# 2410002F23Rik (RIKEN cDNA 2410002F23 gene), Mus musculus

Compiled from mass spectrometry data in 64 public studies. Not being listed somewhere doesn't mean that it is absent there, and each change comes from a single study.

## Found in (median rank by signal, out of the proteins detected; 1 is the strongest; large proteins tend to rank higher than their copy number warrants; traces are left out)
  primary neurons: #1300 of 9200 (1 study)
  hippocampal neurons: #1600 of 7300 (2 studies, 1600 to 1700)
  cerebral microvessels: #980 of 2300 (1 study)
  neocortex: #2000 of 5100 (1 study)
  lens fiber cells: #1500 of 2300 (1 study)
  testis: #3100 of 8900 (2 studies, 1800 to 4300)
  cortical neurons: #2500 of 6000 (3 studies, 1600 to 3400)
  embryonic cerebral cortex: #2800 of 6200 (2 studies, 2400 to 3200)
  hypothalamus: #3100 of 6200 (2 studies, 3000 to 3200)
  hippocampus: #3300 of 6700 (9 studies, middle half 2800 to 3800)
  brain: #3300 of 6600 (13 studies, middle half 2700 to 3900)
  kidney: #3600 of 7500 (2 studies, 1800 to 5300)
  somites: #3600 of 7500 (1 study)
  anterior presomitic mesoderm: #3600 of 7500 (1 study)
  cortical cultures: #2700 of 4200 (1 study)
  spinal cord stem cell cultures: #3800 of 7700 (1 study)
  cortical cultures (Mus musculus with Human alphaherpesvirus 1): #2800 of 4100 (1 study)
  iKras PDAC cells: #3200 of 5100 (1 study)
  posterior presomitic mesoderm: #3900 of 7400 (1 study)
  nucleus pulposus: #3000 of 4300 (1 study)
  pancreatic epithelial cells: #3500 of 5400 (1 study)
  cerebellum: #4000 of 6900 (1 study)
  prefrontal cortex: #3800 of 6200 (1 study)
  embryonic stem cells: #4000 of 6800 (3 studies, 2700 to 4300)
  thalamus: #4600 of 8800 (1 study)
  cerebral cortex: #4200 of 7000 (3 studies, 2800 to 6000)
  brain endothelial cells: #4300 of 7200 (1 study)
  head: #3900 of 5800 (1 study)
  heart: #4300 of 6500 (2 studies, 4000 to 4700)
  astrocytes: #4400 of 6200 (1 study)
  kidney glomerulus: #5300 of 8800 (1 study)
  thoracic aorta: #5500 of 7900 (1 study)
  glomeruli: #6500 of 9700 (1 study)

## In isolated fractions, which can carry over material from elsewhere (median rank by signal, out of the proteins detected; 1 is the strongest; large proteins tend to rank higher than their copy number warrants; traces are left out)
  cortical neuron soma, soma: #1300 of 5800 (1 study)
  cerebral cortex, synaptosomes: #1600 of 8100 (1 study)
  cerebral cortex, cytosol: #1800 of 8200 (1 study)
  hippocampus, synaptosomes: #2000 of 8100 (1 study)
  hippocampus, cytosol: #2100 of 7800 (1 study)

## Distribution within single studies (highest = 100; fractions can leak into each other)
  brain 100, heart 27, gonadal adipose tissue 25, subcutaneous white adipose tissue 21, down to spleen 16

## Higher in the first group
  FOXK1 overexpression vs empty vector, both activated with CD3/CD28 for 48 h — primary CD4+ T cells from mice transduced with a Foxk1 vector vs primary CD4+ T cells from mice transduced with an empty vector — 1.8-fold (n=4)
  48 h vs 0 h — mouse embryonic stem cell-derived gastruloids — 2.7-fold (n=3)
  72 h vs 0 h — mouse embryonic stem cell-derived gastruloids — 2.6-fold (n=3)
  96 h vs 0 h — mouse embryonic stem cell-derived gastruloids — 2.3-fold (n=3)
  120 h vs 0 h — mouse embryonic stem cell-derived gastruloids — 2.9-fold (n=3)
  E15.5 vs E14 — neocortex lysate of CD-1 mice — 1.9-fold (n=3)
  postnatal day 5 vs day 2 — oocytes isolated from mouse ovaries — 2.7-fold (n=6)

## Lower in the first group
  4 weeks vs 1 week of age — brain of C57BL/6J mice — 2.5-fold (n=9)
  4 weeks vs 1 week of age — kidney of C57BL/6J mice — 4.8-fold (n=10)
  IgE and IL-33 vs untreated — cultured primary mouse mast cells — 1.6-fold (n=4)
  postnatal day 15 vs day 10 — oocytes isolated from mouse ovaries — 3.9-fold (n=6)
  4 weeks vs 1 week of age — spleen of C57BL/6J mice — 2-fold (n=10)

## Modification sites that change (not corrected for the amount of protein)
  T238 phosphorylation (Q3TE80): pilocarpine-induced status epilepticus vs mock treatment, both 4 h after, diazepam given to both — hippocampus of adult male C57BL/6N mice — 2.7-fold higher (n=4)